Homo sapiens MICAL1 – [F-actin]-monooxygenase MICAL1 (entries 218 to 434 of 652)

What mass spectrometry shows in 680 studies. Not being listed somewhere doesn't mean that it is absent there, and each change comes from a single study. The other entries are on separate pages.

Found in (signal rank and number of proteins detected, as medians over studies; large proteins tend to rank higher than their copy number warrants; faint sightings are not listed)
* iPS cells: no. 2600 of 7100 (2 studies, 2100 to 3100)
* skeletal muscle myotubes: no. 1800 of 3400 (2 studies, 1300 to 2300)
* aortic endothelial cells: no. 2900 of 8600 (1 study)
* CD4+ T cells: no. 2800 of 7700 (2 studies, 1100 to 4400)
* transplanted colon organoids: no. 2100 of 4700 (1 study)
* IMR-90 cells: no. 2700 of 7500 (1 study)
* cerebral organoids: no. 2500 of 6100 (6 studies, 1700 to 4300)
* CD8+ T cell clones: no. 1700 of 2800 (1 study)
* CD3+ T cells: no. 1800 of 3100 (1 study)
* urothelial cells: no. 2700 of 7500 (1 study)
* bronchial epithelial cells: no. 2300 of 5500 (1 study)
* SKOV3-IP1 cells: no. 2500 of 6300 (1 study)
* WM239A cells: no. 2700 of 7200 (1 study)
* SU-DIPGXIII cells: no. 1600 of 2600 (1 study)
* colon goblet cells: no. 2600 of 6800 (1 study)
* astrocytes: no. 2200 of 4800 (2 studies, 1300 to 3100)
* urothelial cells (Homo sapiens with BK polyomavirus): no. 2800 of 7500 (1 study)
* HFF-1 cells (Homo sapiens with Human betaherpesvirus 5): no. 2300 of 5100 (1 study)
* Hs 578T cells: no. 2400 of 5600 (2 studies, 2300 to 2500)
* brain: no. 2500 of 6300 (1 study)
* myotubes: no. 1600 of 2500 (3 studies, 440 to 2100)
* thoracic aorta: no. 2600 of 6800 (1 study)
* skull: no. 2100 of 4200 (2 studies, 1800 to 2400)
* organotypic epidermis: no. 2600 of 6700 (1 study)
* MOLT-16 cells: no. 1900 of 3400 (1 study)
* cardiac fibroblasts: no. 1800 of 3200 (2 studies, 1200 to 2400)
* Ramos cells: no. 2600 of 6600 (3 studies, 1700 to 2900)
* HUVEC-CS cells: no. 2500 of 5900 (1 study)
* PEO1 cells: no. 2600 of 6300 (1 study)
* olfactory neuroepithelial cells: no. 1700 of 2900 (1 study)
* low-grade serous ovarian cancer cells: no. 1900 of 3400 (1 study)
* Panc-1 cells: no. 2600 of 6600 (5 studies, 1900 to 3200)
* KG-1a cells: no. 2500 of 6000 (1 study)
* pancreatic duct-like organoids: no. 2300 of 5200 (2 studies, 2100 to 2600)
* HL-60 cells: no. 2400 of 5600 (2 studies, 1800 to 3100)
* trophectoderm stem cells: no. 1800 of 3000 (1 study)
* LNCaP AI cells: no. 2700 of 6700 (1 study)
* KGN cells: no. 2200 of 4600 (2 studies, 2200 to 2300)
* SK-MEL-2 cells: no. 2700 of 6600 (1 study)
* cortical plate: no. 1700 of 2600 (1 study)
* D283 Med cells: no. 3200 of 9600 (1 study)
* sonicate fluid: no. 1700 of 2700 (1 study)
* SK-OV-3 cells: no. 2300 of 4800 (3 studies, 2300 to 2600)
* kidney endothelial cells: no. 3100 of 8500 (1 study)
* cardiac endothelial cells: no. 3100 of 8400 (1 study)
* esophagus: no. 2300 of 4600 (4 studies, 880 to 3200)
* HT-1080 cells: no. 3100 of 8500 (2 studies, 2800 to 3500)
* colon mucosa: no. 2100 of 3700 (4 studies, 2000 to 2600)
* GP2d cells: no. 2800 of 6700 (1 study)
* ChiPS4 cells: no. 2100 of 3900 (1 study)
* colorectal tumor: no. 2400 of 5100 (4 studies, 1900 to 2900)
* skin: no. 2200 of 4100 (6 studies, 1900 to 2400)
* JJN-3 cells: no. 3200 of 8400 (1 study)
* fibroblasts: no. 2800 of 6800 (5 studies, 1200 to 5200)
* MO3.13 cells: no. 1900 of 3100 (1 study)
* stem cell-derived islets: no. 2400 of 4700 (1 study)
* brain endothelial cells: no. 3200 of 8500 (1 study)
* kidney cortex: no. 2100 of 3600 (2 studies, 610 to 3500)
* brain microvascular endothelial cells: no. 2500 of 5300 (3 studies, 2400 to 3800)
* dermal lymphatic endothelial cells: no. 2400 of 4600 (1 study)
* enteroids: no. 2800 of 6300 (1 study)
* 1321N1 cells: no. 3700 of 11000 (1 study)
* occipital artery: no. 2300 of 4200 (1 study)
* blood: no. 2100 of 3400 (1 study)
* trophoblast stem cells: no. 2600 of 5200 (2 studies, 2000 to 3200)
* MDA-MB-468 cells: no. 3300 of 8800 (2 studies, 3300 to 3400)
* bronchial epithelial cells (Homo sapiens with Severe acute respiratory syndrome-related coronavirus): no. 2600 of 5400 (1 study)
* acute myeloid leukemia cells: no. 2300 of 4300 (1 study)
* HSMM-C3 cells: no. 2300 of 4100 (1 study)
* umbilical vein endothelial cells: no. 2800 of 5900 (3 studies, 2700 to 4400)
* bladder cancer cell lines: no. 2500 of 4900 (1 study)
* colon organoids: no. 2600 of 5400 (2 studies, 2100 to 3200)
* ML-2 cells: no. 2700 of 5800 (1 study)
* MKL-1 cells (Homo sapiens with Merkel cell polyomavirus): no. 2300 of 3900 (1 study)
* Mast97 cells: no. 3400 of 8700 (1 study)
* SKM-1 cells: no. 2800 of 6000 (1 study)
* LPS141 cells: no. 3000 of 6600 (1 study)
* medulloblastoma tumor: no. 3300 of 8300 (1 study)
* iPSC-derived dopaminergic neurons: no. 3400 of 8800 (1 study)
* articular chondrocytes: no. 3100 of 7200 (1 study)
* cultured cancer cells: no. 3300 of 8300 (1 study)
* pancreatic stroma: no. 2700 of 5300 (1 study)
* jejunal enteroids: no. 3000 of 6700 (1 study)
* temporal artery: no. 2400 of 4200 (1 study)
* glioma stem cells: no. 3400 of 8500 (2 studies, 2700 to 4100)
* bronchial epithelial cells (Homo sapiens with Severe acute respiratory syndrome coronavirus 2): no. 2700 of 5400 (1 study)
* NCI-H660 cells: no. 3600 of 9500 (1 study)
* temporal lobe: no. 2300 of 3800 (1 study)
* keratinocytes: no. 2400 of 4200 (3 studies, 2400 to 2600)
* SCC13 cells: no. 2500 of 4400 (1 study)
* SNU-C5 cells: no. 3300 of 8000 (1 study)
* SNU-C5 cells (Homo sapiens with Escherichia coli): no. 3600 of 9100 (1 study)
* T-ALL cells: no. 3300 of 7500 (1 study)
* ovarian clear cell carcinoma cells: no. 3000 of 6100 (1 study)
* lung tumor: no. 3100 of 6600 (3 studies, 1600 to 3400)
* induced hepatocytes: no. 2900 of 5900 (1 study)
* RPTEC/TERT1 cells: no. 2400 of 4000 (1 study)
* NT2-D1 cells: no. 2700 of 4800 (1 study)
* kidney tubulointerstitium: no. 3200 of 6800 (1 study)
* meibomian gland carcinoma cells: no. 2400 of 3800 (1 study)
* SW1990 cells: no. 3200 of 7000 (1 study)
* prefrontal cortex: no. 3600 of 8500 (1 study)
* BT-549 cells: no. 3300 of 7200 (2 studies, 2700 to 3900)
* coronary artery endothelial cells: no. 2700 of 4800 (2 studies, 2300 to 3000)
* peripheral blood leukocytes: no. 2500 of 4100 (1 study)
* OCI-Ly1 cells: no. 3500 of 7900 (1 study)
* iPSC-derived endothelial cells: no. 3200 of 6700 (1 study)
* T24 cells: no. 3400 of 7700 (2 studies, 3100 to 3800)
* Calu-3 cells (Homo sapiens with Severe acute respiratory syndrome coronavirus 2): no. 3400 of 7500 (2 studies, 2400 to 4400)
* subcutaneous adipose tissue: no. 2400 of 3900 (1 study)
* skin-derived mast cells: no. 2500 of 4100 (1 study)
* OKF6/TERT1 cells: no. 2500 of 4100 (1 study)
* ARPE-19 cells: no. 3200 of 6600 (2 studies)
* 451Lu cells: no. 2500 of 4000 (1 study)
* DAOY cells: no. 3300 of 7000 (1 study)
* leukemic stem/progenitor cells: no. 3500 of 7800 (1 study)
* retinal pigment epithelium: no. 3300 of 7100 (1 study)
* RKO cells: no. 3200 of 6500 (6 studies, 1900 to 3800)
* iPSC-derived cardiac cells: no. 3300 of 6800 (1 study)
* cortical organoids: no. 2900 of 5400 (2 studies, 2700 to 3200)
* NCI-H2030 cells: no. 3100 of 6200 (1 study)
* SW1463 cells: no. 3700 of 8600 (1 study)
* CD8+ CAR-T cells: no. 3200 of 6400 (1 study)
* LNCaP cells: no. 3200 of 6300 (4 studies, 1800 to 5300)
* telencephalic organoids: no. 3100 of 5900 (1 study)
* lung microvascular endothelial cells: no. 2800 of 4600 (1 study)
* endothelial colony forming cells: no. 3700 of 8300 (1 study)
* A549-ACE2 cells (Homo sapiens with Severe acute respiratory syndrome coronavirus 2): no. 3200 of 6300 (1 study)
* iPSC-derived cardiomyocytes: no. 3800 of 8800 (2 studies, 2300 to 5400)
* oral squamous cell carcinoma: no. 2800 of 4600 (1 study)
* SK-N-BE(2)-C cells: no. 2800 of 4700 (1 study)
* HT-29 cells: no. 4000 of 9100 (3 studies, 3200 to 4200)
* ileum: no. 2500 of 3500 (1 study)
* HUVEC: no. 3400 of 6500 (5 studies, 2000 to 4400)
* metastatic pancreatic ductal adenocarcinoma tumor: no. 3500 of 7000 (1 study)
* SUM159PT cells: no. 3200 of 6000 (4 studies, 2200 to 4700)
* U937 cells: no. 3400 of 6400 (3 studies, 2300 to 4500)
* RPE1 cells: no. 3000 of 5100 (2 studies, 2900 to 3200)
* prostate cancer cells: no. 4200 of 9600 (1 study)
* MCF-7 cells: no. 3600 of 7100 (10 studies, middle half 2200 to 4700)
* craniopharyngioma: no. 3100 of 5300 (1 study)
* MAST109 cells: no. 4000 of 8700 (1 study)
* double-positive cells: no. 3200 of 5800 (1 study)
* JeKo-1 cells: no. 3200 of 5500 (1 study)
* AsPC-1 cells: no. 3500 of 6700 (1 study)
* iPSC-derived midbrain dopaminergic neurons: no. 3500 of 6800 (2 studies, 2900 to 4200)
* A549-ACE2 cells: no. 3400 of 6300 (1 study)
* MDA-MB-231 cells: no. 3500 of 6400 (13 studies, middle half 3300 to 3900)
* neurons: no. 3300 of 5800 (1 study)
* pancreatic cancer cells: no. 3600 of 7000 (2 studies, 3300 to 4000)
* HMy2.C1R cells: no. 3800 of 7700 (1 study)
* breast: no. 3500 of 6600 (2 studies, 2400 to 4700)
* MDA-MB-231-LM2 cells: no. 3300 of 5600 (1 study)
* skull bone marrow: no. 2900 of 4300 (1 study)
* MCF10A cells: no. 3800 of 7400 (3 studies, 3600 to 5200)
* Caco-2 cells (Homo sapiens with Severe acute respiratory syndrome coronavirus 2): no. 3200 of 5200 (1 study)
* SNU-423 cells: no. 3600 of 6600 (1 study)
* patient-derived tumoroids: no. 3600 of 6600 (1 study)
* kidney: no. 3000 of 4500 (3 studies, 1200 to 3200)
* HAP1 cells: no. 3800 of 7200 (7 studies, 2200 to 5100)
* pancreas: no. 3500 of 6300 (2 studies)
* astrocytes (Homo sapiens with Severe acute respiratory syndrome coronavirus 2): no. 3300 of 5600 (1 study)
* neural progenitor cells: no. 3800 of 7300 (3 studies, 2200 to 4600)
* brain organoids (Homo sapiens with Oropouche virus): no. 3200 of 5200 (1 study)
* choroid plexus organoids: no. 3600 of 6300 (1 study)
* SCaBER cells: no. 3300 of 5400 (1 study)
* N/TERT keratinocytes: no. 3100 of 4700 (1 study)
* liver: no. 3600 of 6300 (2 studies, 2400 to 4800)
* naive pluripotent stem cells: no. 3000 of 4300 (1 study)
* exocrine pancreas: no. 3700 of 6700 (1 study)
* PC-3 cells: no. 4000 of 7500 (3 studies, 2600 to 5100)
* MOLT-4 cells: no. 3600 of 6100 (1 study)
* U-87 MG cells: no. 4000 of 7400 (3 studies, 1600 to 4000)
* IGROV1 cells: no. 3400 of 5200 (1 study)
* exocrine pancreas parenchyma: no. 3600 of 5900 (1 study)
* cerebral cortex: no. 3500 of 5600 (1 study)
* HMC3 cells: no. 4200 of 8200 (1 study)
* trophectoderm-like cells: no. 4400 of 8600 (1 study)
* high-grade glioma: no. 3200 of 4600 (1 study)
* NCI-H1568 cells: no. 4000 of 7200 (1 study)
* BT40 cells: no. 3200 of 4600 (1 study)
* differentiated neural progenitor cells: no. 3600 of 5900 (1 study)
* LM2 cells: no. 4100 of 7400 (1 study)
* Huh7 cells: no. 4400 of 8200 (5 studies, 3000 to 5100)
* NB4 cells: no. 3800 of 6000 (1 study)
* astrocytes (Homo sapiens with Human immunodeficiency virus 1 with Severe acute respiratory syndrome coronavirus 2): no. 3600 of 5600 (1 study)
* osteosarcoma cells: no. 4100 of 7100 (1 study)
* LP-1 cells: no. 4400 of 8100 (1 study)
* LX-2 cells: no. 4200 of 7300 (2 studies, 3900 to 4500)
* KG-1 cells: no. 3800 of 6000 (1 study)
* JHOC-5 cells: no. 4100 of 6900 (2 studies, 3500 to 4600)
* Hep3B2.1-7 cells: no. 4000 of 6600 (1 study)
* BT-474 cells: no. 4400 of 7700 (2 studies, 3700 to 5000)
* fibroblasts (Homo sapiens with Human betaherpesvirus 5): no. 4100 of 6900 (1 study)
* MEL202 R625G-DEG cells: no. 4400 of 7900 (1 study)
* K562 cells: no. 4500 of 8100 (3 studies, 3300 to 5100)
* VCaP cells: no. 4200 of 7100 (1 study)
* germinal vesicle oocytes: no. 3900 of 6000 (1 study)
* ovarian tumor: no. 4300 of 7300 (3 studies, 3600 to 6000)
* SK-BR-3 cells: no. 3800 of 5600 (1 study)
* DU145 cells: no. 3900 of 6000 (1 study)
* Flp-In T-REx 293 cells: no. 4600 of 8300 (1 study)
* A549 cells: no. 4500 of 7900 (11 studies, middle half 4400 to 5000)
* A549 cells (Homo sapiens with Influenza A virus): no. 4800 of 8800 (2 studies, 4600 to 4900)
* HEL cells: no. 3800 of 5500 (1 study)
* LS180 cells: no. 5300 of 11000 (1 study)
* luminal progenitor cells: no. 3900 of 5800 (1 study)
* MD55A3 cells: no. 4500 of 7700 (1 study)
* HCT116 cells: no. 4600 of 7800 (7 studies, 4000 to 5500)
* HepG2 cells: no. 4700 of 7800 (9 studies, middle half 4100 to 5300)
* DLD-1 cells: no. 5100 of 9300 (2 studies, 4000 to 6200)
* A549 cells (Homo sapiens with Simian adenovirus Y25 with Severe acute respiratory syndrome coronavirus 2): no. 4400 of 6400 (1 study)
* KCNR cells: no. 5100 of 8700 (1 study)
* white matter: no. 4600 of 6900 (1 study)
* HEK293 cells: no. 5300 of 8800 (8 studies, middle half 4600 to 5600)
* MIA PaCa-2 cells: no. 5300 of 8600 (1 study)
* T47D cells: no. 4700 of 6900 (1 study)